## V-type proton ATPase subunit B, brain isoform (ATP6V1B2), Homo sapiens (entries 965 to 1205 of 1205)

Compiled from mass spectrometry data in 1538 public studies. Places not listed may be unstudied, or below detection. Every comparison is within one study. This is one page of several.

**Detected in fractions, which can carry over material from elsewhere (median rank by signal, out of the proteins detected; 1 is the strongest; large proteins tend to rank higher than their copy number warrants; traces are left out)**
LNCaP cells, extracellular vesicles — no. 740 of 3800 (1 study)
iPSC-derived cardiac fibroblast matrix, decellularized extracellular matrix — no. 910 of 5700 (1 study)
JEG-3 cells, extracellular vesicles (Homo sapiens with Zika virus) — no. 490 of 1600 (1 study)
frontal cortex, sarkosyl-insoluble fraction — no. 560 of 2100 (1 study)
LAPC-4 cells, extracellular vesicles — no. 930 of 5600 (1 study)
ascites, extracellular vesicles — no. 680 of 2900 (1 study)
MCF7 cells, extracellular vesicles — no. 650 of 2600 (1 study)
Jurkat cells, extracellular vesicles — no. 820 of 4100 (2 studies, 630 to 1000)
HEK293T cells, mitochondria — no. 680 of 2800 (2 studies, 600 to 770)
HEK293 cells, mitochondria — no. 730 of 3100 (6 studies, 490 to 1100)
HCT116 cells, cytoplasm — no. 680 of 2700 (1 study)
trophectoderm stem cells, nanovesicles — no. 600 of 2100 (1 study)
cancer-associated fibroblasts, culture medium — no. 840 of 4100 (1 study)
K562 cells, mitochondria soluble fraction — no. 620 of 2200 (1 study)
SW480 cells, extracellular vesicles — no. 600 of 2000 (1 study)
fetal cortex cerebroids, soluble ECM fraction — no. 710 of 2800 (1 study)
MIA PaCa-2 cells, soluble fraction — no. 600 of 2000 (1 study)
HCT116 cells, nucleus — no. 930 of 4700 (1 study)
MOLM-14 cells, extracellular vesicles — no. 720 of 2800 (1 study)
brain microvascular endothelial cells, extracellular vesicles — no. 640 of 2200 (2 studies, 450 to 840)
16HBE14o- cells, microvesicles — no. 850 of 3800 (1 study)
lung cancer cell lines, culture medium — no. 890 of 4100 (1 study)
NCCIT cells, membranes — no. 810 of 3400 (1 study)
amniotic fluid, extracellular vesicles — no. 810 of 3400 (3 studies, 320 to 920)
MDA-MB-231 cells, cytosol — no. 900 of 4200 (1 study)
pancreatic cancer cell lines, culture medium — no. 900 of 4100 (1 study)
HEK293 cells, soluble fraction — no. 920 of 4300 (1 study)
U2OS cells, mitochondrial membranes — no. 840 of 3600 (1 study)
HEK293T cells, extracellular vesicles — no. 820 of 3400 (2 studies, 480 to 1100)
colorectal cancer cell lines, culture medium — no. 910 of 4100 (1 study)
RPE1 cells, chromatin — no. 970 of 4600 (1 study)
HEK293F cells, microsomes — no. 880 of 3500 (1 study)
naive pluripotent stem cells, chromatin — no. 1100 of 5600 (1 study)
virions (Zaire ebolavirus with Homo sapiens) — no. 880 of 3300 (1 study)
fibroblasts, organelles (Homo sapiens with Murine respirovirus) — no. 1300 of 6700 (1 study)
kidney organoids, cellular fraction — no. 1000 of 4100 (1 study)
HEK293F cells, cytoplasm — no. 1200 of 5700 (1 study)
PC-3 cells, extracellular vesicles — no. 1000 of 3600 (1 study)
SW480 cells, culture medium — no. 1200 of 5100 (1 study)
fibroblasts, organelles — no. 1400 of 6700 (1 study)
HEK293 cells, Sarkosyl-soluble fraction — no. 990 of 3300 (1 study)
BLaER1 cells, chromatin — no. 1200 of 4800 (1 study)
glioblastoma cells, mitochondria-associated membranes — no. 1500 of 7500 (1 study)
bronchial epithelial cells, mucus — no. 1100 of 4000 (1 study)
kidney organoids, extracellular matrix — no. 1100 of 3500 (1 study)
HEK293T cells, microsomes — no. 1900 of 6400 (1 study)

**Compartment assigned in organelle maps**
cytosol — U2OS cells, NCI-H2009 cells, A549 cells
plasma membrane — MRC-5 cells, fibroblasts, THP-1 cells
cytoplasm — MRC-5 cells, fibroblasts

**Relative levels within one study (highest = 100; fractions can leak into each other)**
skin cancer cell lines 100, biliary tract cancer cell lines 81, prostate cancer cell lines 74, central nervous system cancer cell lines 71, down to pancreas cancer cell lines 43
PC-3 cells 100, ABC-1 cells 36, RERF-LC-KJ cells 20
hCMEC/D3 cells plasma membrane 100, hCMEC/D3 cells crude membranes 66, HBMEC/ciB cells plasma membrane 41, HBMEC/ciB cells crude membranes 30
T47D cells 100, HCC1419 cells 83, SUM149PT cells 69, HCC38 cells 57, down to MCF7 cells 46
SUM185PE cells 100, BT-549 cells 82, HCC2157 cells 78, MDA-MB-231 cells 69, down to HCC1599 cells 55
cortical neurons 100, neural progenitor cells 30, induced pluripotent stem cells 19
Kupffer cells 100, hepatic stellate cells 89, liver sinusoidal endothelial cells 20, hepatocytes 7
foreskin fibroblasts 100, induced pluripotent stem cells 56, embryoid bodies 56
PL-21 cells 100, MM1 cells 96, SKM-1 cells 89, Mono-Mac-6 cells 89, down to HL-60 cells 28
SK-MEL-3 cells 100, SK-MEL-1 cells 55, G-361 cells 51, SH-4 cells 50, down to A375 cells 20
COR-L24 cells 100, TT cells 60, KYSE-270 cells 33, SU.86.86 cells 30
spinal cord 100, subplate 84, cerebellar white matter 69, striatum 60, down to medial ganglionic eminence 23
RPE1 cells 100, U2OS cells 61, HCT116 cells 57, HEK293T cells 53
Huh7 cells 100, HepG2 cells 78, PLC/PRF/5 cells 76, SNU-387 cells 72, down to HuH-1 cells 27
SK-MEL-2 cells 100, LPS141 cells 64, K562 cells 63, SK-MEL-147 cells 53, down to MCF7 cells 20
SW1990 cells 100, MIA PaCa-2 cells 55, Panc 10.05 cells 47, AsPC-1 cells 34, down to PANC-1 cells 22
PH5CM-LTb1 cells 100, Huh7 cells 98, PH5CH-LTm cells 96, HepG2 cells 76, down to HuH-1 cells 26
JHOC-5 cells 100, CaOV3 cells 90, NIH:OVCAR-3 cells 72, IGROV1 cells 52, down to KURAMOCHI cells 23
fractions of neural stem cells: cytosol 100, whole 100, nucleus 41

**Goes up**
human 1BR3-hTERT immortalized fibroblasts; 6 Gy irradiation (48 h) vs untreated, in PBRM1 knockout cells: 1.4× (n=2)
human 22Rv1 prostate cancer cells vs human RWPE-1 benign prostate epithelial cells; 22Rv1 prostate cancer cells vs benign RWPE-1 cells, both in MEM: 2.4× (n=3)
human A1847 ovarian cancer cells; thalidomide-degrader-resistant vs parental: 1.6× (n=4)
human A549 lung carcinoma cells (lysate); actinomycin D + nutlin-3a vs untreated: 1.6× (n=3)
engineered cardiac microtissues from human embryonic stem cell-derived cardiomyocytes and fibroblasts; hESC-macrophage engraftment vs no macrophages, day 3: 2× (n=7)
engineered cardiac microtissues from human embryonic stem cell-derived cardiomyocytes and fibroblasts; hESC-macrophage engraftment vs no macrophages, day 14: 1.7× (n=9)
human cerebral organoids derived from stem cells; day 120 vs day 0 of differentiation: 1.3× (n=4)
primary human coronary artery endothelial cells cultured for 7 days; 1% O2 vs 20% O2 for 7 days: 1.7× (n=5)
cortical neurons differentiated from human induced pluripotent stem cells vs neural progenitor cells differentiated from human induced pluripotent stem cells; neurons vs neural progenitor cells: 3.1× (n=6)
10-week cortical organoids differentiated from human induced pluripotent stem cells vs human induced pluripotent stem cells (UCLiOO017-A-1 line); cortical organoids (IDMA medium) vs undifferentiated iPSCs: 3.4× (n=3)
10-week cortical organoids differentiated from human induced pluripotent stem cells vs human induced pluripotent stem cells (UCLiOO017-A-1 line); cortical organoids (BrainPhys medium) vs undifferentiated iPSCs: 3.9× (n=3)
human neural stem cells differentiated in culture for 14 days vs human neural stem cells in culture; 14 days of differentiation (PBS) vs undifferentiated: 2× (n=3)
embryoid bodies differentiated from human HS980 embryonic stem cells vs human HS980 embryonic stem cells; embryoid body differentiation vs undifferentiated stem cells: 1.4× (n=3)
primary normal human epidermal keratinocytes (NHEK) expanded in culture; UVA irradiation (7 days) vs unirradiated: 1.5× (n=3)
pan-cytokeratin-positive keratinocytes laser-microdissected from FFPE skin biopsies of people; toxic epidermal necrolysis vs healthy skin: 1.6× (n=5)
patient-derived GNS166 glioma stem cells; 5 µM DDI199 (48 h) vs untreated: 2.3× (n=3)
patient-derived GNS166 glioma stem cells cultured as adherent neural stem cell cultures; 5 µM FRB56 vs untreated: 1.6× (n=4)
human HCC827 lung adenocarcinoma cells; gefitinib-resistant HCC827/GR vs parental HCC827: 2.6× (n=3)
extracellular vesicles from human HEK-293T cells; TSPAN3 overexpression vs CD63 overexpression: 1.5× (n=3)
CD34-positive hematopoietic stem cells from mobilized peripheral blood of healthy donors, expanded in vitro; 14 days on 2D polystyrene vs day 0: 1.6× (n=4)
CD34-positive hematopoietic stem cells from mobilized peripheral blood of healthy donors, expanded in vitro; 14 days on 3D PDMS scaffolds vs day 0: 1.7× (n=4)
human Hep3B hepatoma cells with endogenous PNPLA3 (HiBiT-tagged); PNPLA3-I148M vs wild-type PNPLA3: 1.5× (n=8)
human induced pluripotent stem cells undergoing hepatogenic differentiation; day 12 of HC3X differentiation vs day 0 undifferentiated: 2.4× (n=4)
human induced pluripotent stem cells undergoing hepatogenic differentiation; day 20 of HC3X differentiation vs day 0 undifferentiated: 2.8× (n=4)
human HL-60 cells; ATRA (10 µM, 72 h) vs no ATRA, wild type: 2.1× (n=2)
human HL-60 clone 15 cells; sodium butyrate (0.5 mM, 5 days) vs undifferentiated: 1.7× (n=4)
human HL-60 clone 15 cells; sodium butyrate plus IL-5 (5 days) vs undifferentiated: 1.7× (n=4)
human hTERT RPE-1 retinal pigment epithelial cells; ionizing radiation-induced senescence vs proliferating cells: 1.6× (n=4)
human Huh7 hepatoma cells; MERS-CoV infection (24 h) vs mock: 1.4× (n=3)
human imBMEP-A immortalized bone marrow erythroid progenitor cells; day 7 vs day 0 of differentiation: 2.3× (n=8)
human hiPSC-derived Ngn2-induced neurons vs human hiPSCs; Ngn2-induced neurons (18 days) vs hiPSCs: 4.6× (n=2)
human iPSC-derived NGN2-induced glutamatergic neurons; differentiation time point 10 vs time point 1: 2.4× (n=2)
H9 human embryonic stem cells differentiating into induced neurons by NGN2 induction; day 2 vs day 0 of neuronal differentiation: 1.4× (n=2)
H9 human embryonic stem cells differentiating into induced neurons by NGN2 induction; day 4 vs day 0 of neuronal differentiation: 1.6× (n=2)
H9 human embryonic stem cells differentiating into induced neurons by NGN2 induction; day 6 vs day 0 of neuronal differentiation: 1.5× (n=2)
H9 human embryonic stem cells differentiating into induced neurons by NGN2 induction; day 8 vs day 0 of neuronal differentiation: 1.7× (n=2); this study has 2 more such comparisons
human iPSC-derived NGN2-induced glial-free excitatory neurons (igNeurons) differentiated from iPSCs; 9 days of differentiation vs undifferentiated iPSCs: 4.1× (n=3)
human iPSC-derived NGN2-induced glial-free excitatory neurons (igNeurons) differentiated from iPSCs; day 15 vs day 9 of differentiation: 1.6× (n=3)
human iPSC-derived NGN2-induced glial-free excitatory neurons (igNeurons) differentiated from iPSCs; day 40 neurons vs undifferentiated iPSCs: 11× (n=3)
human iPSC-derived cells carrying doxycycline-inducible NGN2, cultured feeder-free; day 7 of neuronal induction vs undifferentiated iPSCs: 3.3× (n=3)
human iPSC-derived cells carrying doxycycline-inducible NGN2, cultured feeder-free; day 14 of neuronal induction vs undifferentiated iPSCs: 3.4× (n=3)
infrarenal abdominal aorta tissue from human adults; aneurysm tissue without thrombus vs control aorta: 1.9× (n=5)
human iPSC-derived cardiomyocytes; day 60 vs day 5 of maturation, wild type: 52× (n=3)
human iPSC-derived cardiomyocytes; day 60 vs day 5 of maturation, cTnC D65A mutant: 5.4× (n=3)
human KOLF2.1J iPSCs differentiated into neurons in culture; day 7 of neuronal differentiation vs undifferentiated iPSCs: 2.3× (n=5)
human KOLF2.1J iPSCs differentiated into neurons in culture; day 10 of neuronal differentiation vs undifferentiated iPSCs: 3.1× (n=5)
human KOLF2.1J iPSCs differentiated into neurons in culture; day 14 of neuronal differentiation vs undifferentiated iPSCs: 3.9× (n=5)
human KOLF2.1J iPSCs differentiated into neurons in culture; day 21 of neuronal differentiation vs undifferentiated iPSCs: 4.7× (n=5)
human KOLF2.1J iPSCs differentiated into neurons in culture; day 28 of neuronal differentiation vs undifferentiated iPSCs: 5.2× (n=5)
human Ff-I01 iPSCs differentiated into hepatocyte-like cells in 2D culture; day 13 of differentiation vs day 0 iPSCs: 1.6× (n=3)
human Ff-I01 iPSCs differentiated into hepatocyte-like cells in 2D culture; day 17 of differentiation vs day 0 iPSCs: 2.1× (n=2)
human Ff-I01 iPSCs differentiated into hepatocyte-like cells in 2D culture; day 21 of differentiation vs day 0 iPSCs: 1.7× (n=3)
human jejunal enteroids derived from adult stem cells; apical-out suspension culture vs Matrigel culture, both in differentiation medium for 6 days: 1.7× (n=4)
lysosomes isolated by Lyso-IP from human K562 CRISPRi cells (total lysosomal extract); MYLIP knockdown vs non-targeting control: 2× (n=3)
human K562 cells; 10-fold excess cysteine vs complete medium (24 h): 1.8× (n=4)
RIPA-soluble protein fraction of human liver tissue; severe alcohol-related hepatitis vs healthy liver: 1.7× (n=11)
RIPA-soluble protein fraction of human liver tissue; severe alcohol-related hepatitis vs alcohol-related cirrhosis: 1.7× (n=12)
RIPA-insoluble protein fraction of human liver tissue; severe alcohol-related hepatitis vs healthy liver: 2.1× (n=11)
RIPA-insoluble protein fraction of human liver tissue; severe alcohol-related hepatitis vs alcohol-related cirrhosis: 1.9× (n=11)
human LNCaP prostate cancer cells vs human RWPE-1 benign prostate epithelial cells; LNCaP prostate cancer cells vs benign RWPE-1 cells, both in MEM: 2.4× (n=3)
human LNCaP cells grown in charcoal-stripped serum medium; 10 nM R1881 vs ethanol vehicle: 1.5× (n=3)
human LUHMES cells differentiated towards neurons in culture; day 15 of differentiation vs day 0, wild type: 3.1× (n=3)
monocyte-derived myeloid cells from healthy human blood donors vs monocytes from healthy human blood donors; M1 macrophages vs monocytes: 1.8× (n=3)
monocyte-derived myeloid cells from healthy human blood donors vs monocytes from healthy human blood donors; M2 macrophages vs monocytes: 1.6× (n=3)
human MCF10A cells; TGF-β1 (10 days) vs untreated: 1.4× (n=2)
human MDA-MB-231 breast cancer cells; palbociclib (7 days) vs DMSO, in serum-containing medium: 1.4× (n=2)
human MDA-MB-231 breast cancer cells; palbociclib (7 days) vs DMSO, serum-free medium for the last 24 h: 1.4× (n=3)
human iPSC-derived patterned motor neurons; differentiation time point 10 vs time point 1: 3.4× (n=2)
neural progenitor cells differentiated from human induced pluripotent stem cells vs human induced pluripotent stem cells; neural progenitor cells vs pluripotent stem cells: 1.6× (n=6)
iPSC-derived neural stem cells from human donors; 3D neurosphere culture vs 2D monolayer culture: 1.4× (n=5)
human PaTu-8902 pancreatic cancer cells; 5 uM brequinar (7 days) vs DMSO: 1.5× (n=3)
human PC3 prostate cancer cells vs human RWPE-1 benign prostate epithelial cells; PC3 prostate cancer cells vs benign RWPE-1 cells, both in MEM: 1.9× (n=3)
human ReNcell neural stem cells differentiated into neurons; day 18 vs day 0 of neuronal induction, 2D culture: 1.6× (n=2)
human RPE1 cells arrested in G1 with palbociclib; palbociclib alone (enlarged) vs palbociclib plus Torin1 for 6 days: 1.4× (n=3)
human SH-SY5Y neuroblastoma cells; differentiation for 10 days vs undifferentiated, wild type: 1.6× (n=3)
skin biopsies of human volunteers and psoriasis patients; lesional vs normally looking skin of psoriasis patients: 3.7× (n=5)
formalin-fixed paraffin-embedded testis biopsies from men with azoospermia; hypospermatogenesis vs obstructive azoospermia with normal spermatogenesis: 2× (n=9)
culture supernatant of human THP-1 cells; TNF plus cycloheximide (24 h) vs before treatment: 2.4× (n=4)
PMA-differentiated human THP-1 macrophages vs human THP-1 cells; PMA-differentiated M0 macrophages vs undifferentiated THP-1 monocytes: 2.3× (n=3)
chromatin fraction of human U2OS cells; H2O2 (20 min) vs untreated: 1.8× (n=4)
chromatin fraction of human U2OS cells; H2O2 (60 min) vs untreated: 1.7× (n=4)
human WI-38 fibroblast cells; aging vs control: 1.5×

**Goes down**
primary human brain astrocytes cultured from healthy cortical tissue; SARS-CoV-2 infection vs mock: 1.3× (n=3)
primary human brain astrocytes cultured from healthy cortical tissue; HIV-1 and SARS-CoV-2 co-infection vs mock: 1.4× (n=3)
sorted CD14++CD16- classical blood monocytes of adults; ARDS vs healthy control: 1.6× (n=4)
human bone marrow reticulocytes vs human circulating reticulocytes isolated from peripheral blood; bone marrow (immature) reticulocytes vs circulating reticulocytes: 1.6× (n=4)
esophageal biopsies from humans; Barrett's esophagus vs normal esophagus: 2.1× (n=5)
laser-microdissected epithelial cells from human fallopian tube lesions and high-grade serous carcinoma; invasive carcinoma vs FOXJ1-negative epithelium: 1.5× (n=6)
crude chromatin fraction of human HEK293 cells; heat shock vs control: 1.6× (n=3)
extracellular vesicles from human HEK-293T cells; TSPAN2 overexpression vs CD63 overexpression: 1.5× (n=3)
lysosomes purified from human HEK293T cells; LYSET knockout vs wild type: 2× (n=3)
human HEK293T cells; MARCHF6 knockout vs non-targeting control: 1.4× (n=3)
hepatic progenitor cells (day 9 of differentiation) derived from human embryonic stem cells; HNF4A DNA-binding domain deletion vs wild type, at day 9: 1.6× (n=4)
immature hepatocytes (day 16 of differentiation) derived from human embryonic stem cells; HNF4A DNA-binding domain deletion vs wild type, at day 16: 1.8× (n=4)
human K029A melanoma cells; chronic BRAF-inhibitor resistant vs parental, both DMSO-treated: 2.9× (n=3)
lysosomes isolated by Lyso-IP from human K562 CRISPRi cells (total lysosomal extract); ATP6V1E1 knockdown vs non-targeting control: 4.8× (n=3)
human K562 chronic myeloid leukemia cells and their imatinib-resistant derivative ImR; imatinib-resistant ImR vs parental K562, both drug-free: 1.3× (n=4)
adjacent non-tumour kidney tissue from patients with chromophobe renal cell carcinoma; chromophobe renal cell carcinoma tumour vs adjacent healthy kidney tissue: 3× (n=10)
airway cells laser-microdissected from human lung tissue sections; fibrotic honeycomb airways vs non-fibrotic control airways: 1.5× (n=6)
human MDA-MB-231 breast cancer cells; NEDD4 siRNA knockdown vs control siRNA: 1.4× (n=3)
human MDA-MB-231 breast cancer cells vs human MCF-10A breast epithelial cells; MDA-MB-231 triple-negative breast cancer cells vs non-tumorigenic MCF-10A cells: 1.5× (n=9)
formalin-fixed paraffin-embedded soft tissue sarcoma tumours from patients; leiomyosarcoma vs undifferentiated pleomorphic sarcoma: 2.1× (n=10)
formalin-fixed paraffin-embedded soft tissue sarcoma tumours from patients; synovial sarcoma vs undifferentiated pleomorphic sarcoma: 2.1× (n=8)
sonicate fluid from arthroplasty components removed at revision surgery from people; periprosthetic joint infection vs non-infectious arthroplasty failure: 1.5× (n=24)
human SW620 colorectal cancer cells; OGT knockdown vs scramble siRNA, both with oxaliplatin: 3.2× (n=3)
urothelial bladder cancer tissue from patients; stage T2-T3 grade 3 vs stage Ta grade 1 tumours: 2.1× (n=6)

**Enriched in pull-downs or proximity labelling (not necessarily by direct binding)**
anti-HA immunoprecipitates from human ARPE19 cells with doxycycline-inducible CLN3-HA; CLN3-HA pull-down under starvation vs control pull-down: 2.4× (n=3)
anti-HA Lyso-IP from human ARPE19 cells; TMEM192-HA Lyso-IP of wild type cells vs cells without HA tag: 6.1× (n=4)
Sid-bait resin pull-downs from human cultured cells; Sid bait pull-down vs resin without bait, untreated cells: 14× (n=3)
Sid-bait resin pull-downs from human cultured cells; Sid bait pull-down vs resin without bait, monensin-treated cells: 54× (n=3)
lncRNA RAP-MS pull-downs from human foreskin fibroblasts lytically infected with HCMV Toledo; RNA1.2 sense probe vs antisense probe: quantified only in RNA1.2 sense (n=2)
lncRNA RAP-MS pull-downs from human foreskin fibroblasts lytically infected with HCMV Toledo; RNA4.9 sense probe vs antisense probe: quantified only in RNA4.9 sense (n=2)
anti-HA pull-downs from human glioblastoma cells; CD47 pull-down vs control vector: 9.4× (n=3)
lysosome immunoprecipitates (LysoIP, HA-tagged) from patient-derived glioblastoma stem-like cells vs FLAG-tag control immunoprecipitates from patient-derived glioblastoma stem-like cells; HA lysosome IP vs FLAG control IP, both DMSO-treated: 20× (n=4)
lysosome immunoprecipitates (LysoIP, HA-tagged) from patient-derived glioblastoma stem-like cells vs FLAG-tag control immunoprecipitates from patient-derived glioblastoma stem-like cells; HA lysosome IP vs FLAG control IP, both mepazine-treated: 18× (n=4)
immunoprecipitates from DSP-crosslinked human HCT116 cells; anti-Protrudin immunoprecipitation vs no-antibody control: 2.4× (n=3)
anti-FLAG pull-downs from human HEK293 cells; FLAG-ACAD11 pull-down vs empty vector control pull-down: 2.5× (n=5)
streptavidin pull-downs of APEX2-biotinylated proteins from human HEK293 Flp-In cells; DOR-APEX2 pull-down vs cytoplasmic GFP-APEX2 pull-down, both with non-targeting siRNA: 2.2× (n=3)
lysosome immunoprecipitations from human 293T cells expressing tagged TMEM192; TMEM192-3xHA vs TMEM192-2xFLAG IP, in parental cells: 150× (n=4)
lysosome immunoprecipitations from human 293T cells expressing tagged TMEM192; TMEM192-3xHA vs TMEM192-2xFLAG IP, in TECPR2 mutant cells: 260× (n=4)
streptavidin pull-downs of APEX2-biotinylated proteins from human HEK293T cells; lysosomal APEX2 (LAMP1) vs cytosolic APEX2 (NES): 5.1× (n=3)
streptavidin pull-downs of APEX2-biotinylated proteins from human HEK293T cells; late endosome/lysosome APEX2 (LAMTOR1) vs cytosolic APEX2 (NES): 2.8× (n=3)
BioID streptavidin pull-downs from human melanoma cells; MCAM-BirA*-HA pull-down vs Lyn11-BirA*-HA pull-down: 6.8× (n=3)
anti-galectin-9 immunoprecipitates from human monocyte-derived dendritic cells vs anti-IgG isotype control immunoprecipitates from human monocyte-derived dendritic cells; galectin-9 IP vs isotype IgG IP: 4.5× (n=3)
primary high-grade serous ovarian cancer cells derived from patient ascites and cultured ex vivo; 3D spheres enriched for cancer stem cells vs adherent 2D culture: 2× (n=10)
streptavidin-type (NeutrAvidin) enrichment of probe-labelled proteins from human SJSA-1 cells; OB-b3 probe vs parent compound OB-b alone: quantified only in probe (n=4)
anti-FLAG pull-downs from human U87-MG glioblastoma cells stably expressing NCOA7-AS constructs; 3xFLAG-NCOA7-AS pull-down vs control pull-down: 34× (n=3)
anti-Cav-1 pull-downs from human XG-21 myeloma cells vs anti-IgG isotype control pull-downs from human XG-21 myeloma cells; Cav-1 pull-down vs IgG isotype control pull-down: quantified only in Cav-1 IP (n=5)

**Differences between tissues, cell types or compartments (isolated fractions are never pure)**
Homo sapiens; embryonal carcinoma cells vs foreskin fibroblasts: 1.6× lower (n=3)
Homo sapiens A549 cells; late vs early endosomes, infected without amphotericin B: 4.8× higher (n=3)
extracellular vesicles isolated by density gradient from postmortem brain tissue of individuals with Alzheimer's disease; density fraction 7 (mitochondria-enriched EVs) vs fraction 4 (endo-lysosomal-enriched EVs): 2.6× lower (n=8)
archival FFPE triple-negative breast cancer tissue, laser-microdissected cellular neighborhoods; immune-enriched vs tumor-enriched cellular neighborhood: 3.4× higher (n=4)
Homo sapiens CD4+ T cells; nucleus vs cytosol, resting cells: 3.6× lower (n=3)
Homo sapiens CD4+ T cells; membrane/organelle fraction vs cytosol, resting cells: 2.5× lower (n=3)
Homo sapiens; artery vs adjacent parenchyma, non-demented control: 2.5× lower (n=4)
cortical brain tissue of healthy adult humans; isolated cerebral vessels vs bulk cortical tissue: 6.3× lower (n=4)
FACS-sorted cells from human cerebral organoids carrying a DCX-YFP reporter; DCX-YFP high vs DCX-YFP negative cells, time point 1: 2.6× higher (n=3)
microdissected layers of human developing neocortex; cortical plate vs ventricular zone: 3× higher (n=4, technical repeats)
Homo sapiens cultured cells; nucleus vs cytoplasm in mock-infected cells: 1.7× higher (n=4)
conditioned medium of human DiFi colorectal cancer cells; exomeres vs extracellular vesicle pellet, 3D culture: 16× lower (n=3)
conditioned medium of human DiFi colorectal cancer cells; supermeres vs extracellular vesicle pellet, 3D culture: quantified only in EV pellet 3D (n=3)
Homo sapiens; fibroblasts vs embryonic stem cells: 1.7× higher (n=3)
laser-capture microdissected formalin-fixed lung tissue from humans; fibroblastic foci vs IPF alveoli: 1.9× lower (n=12)
Homo sapiens; fibroblasts vs iPSCs: 1.7× higher (n=3)
Homo sapiens; foreskin fibroblasts vs H9 embryonic stem cells: 1.5× higher (n=3)
Homo sapiens; foreskin fibroblasts vs HS980 embryonic stem cells: 1.4× higher (n=3)
Homo sapiens foreskin fibroblasts; nuclear vs cytoplasmic fraction, mock-infected: 5.1× higher (n=3)
Homo sapiens plasma membrane; HBMEC/ciB vs hCMEC/D3 plasma membrane: 2.4× lower (n=3)
Homo sapiens; immortalized HCMEC/D3 cells vs primary HBMVEC: 1.9× lower (n=3)
Homo sapiens HEK293F cells; nuclear fraction vs cytoplasmic fraction: 1.9× lower (n=4)
human HEK293T cells expressing cleavable epitope-tagged SEC61b; microsomes vs cell lysate: 1.5× higher (n=3)
Homo sapiens; hepatic stellate cells vs hepatocytes: 13× higher (n=3)
Homo sapiens; HT-29 cells vs iPSCs: 1.6× lower (n=3)
Homo sapiens; KURAMOCHI vs NIHOVCAR3 cells: 3.2× lower (n=6)
Homo sapiens; KURAMOCHI vs CAOV3 cells: 4× lower (n=6)
Homo sapiens; liver sinusoidal endothelial cells vs hepatocytes: 3× higher (n=3)
Homo sapiens; low-density vs normal-density neutrophils, both from G-CSF-treated donors: 1.6× lower (n=6)
extracellular vesicles from human MDA-MB-231 breast cancer cells; MoVes vs small EVs: 1.6× lower (n=3)
Homo sapiens; monocytes vs CD8+ T cells: 6.6× higher (n=4)
human neural stem cells; nucleus vs whole cell input: 2.1× lower (n=4)
human neural stem cells; nucleus vs cytosol: 2.3× lower (n=4)
Homo sapiens; hSYN1::dTomato+ neurons vs SOX2::EGFP+ progenitors at day 40: 1.7× higher (n=3)
Homo sapiens; hSYN1::dTomato+ neurons vs SOX2::EGFP+ progenitors at day 60: 1.6× higher (n=3)
Homo sapiens; hSYN1::dTomato+ neurons vs SOX2::EGFP+ progenitors at day 90: 1.3× higher (n=3)
Homo sapiens; islets vs exocrine tissue, non-pregnant: 2.8× higher (n=6)
Homo sapiens prefrontal cortex; large EVs vs small EVs, both from non-demented controls: 3× lower (n=3, technical repeats)
Homo sapiens; SCC-25 cells vs HSC-6 cells: 3.2× higher (n=3)
Homo sapiens; tumor cell compartment vs stroma compartment, primary tumor: 8.9× higher (n=12)
formalin-fixed paraffin-embedded mid-gestation human fetal brain tissue (14-16 gestational weeks); spinal cord vs cerebral cortex: 1.7× higher (n=6)
human SW620 colorectal cancer cells; small extracellular vesicles vs cell lysate: 2.2× lower (n=3)
Homo sapiens; whole adipose tissue vs stromal vascular fraction: 1.5× lower (n=7)
laser-microdissected formalin-fixed post-mortem human brain tissue; white matter vs cortex in control brain: 1.7× lower (n=3)

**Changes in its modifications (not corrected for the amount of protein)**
K214 GlyGly(K) remnant of ubiquitin and ISG15 conjugation (P21281): lipid droplets isolated from oleic acid-treated, Mycobacterium tuberculosis-infected human THP-1 macrophages; ISG15 knockdown vs control: quantified only in Control (n=3)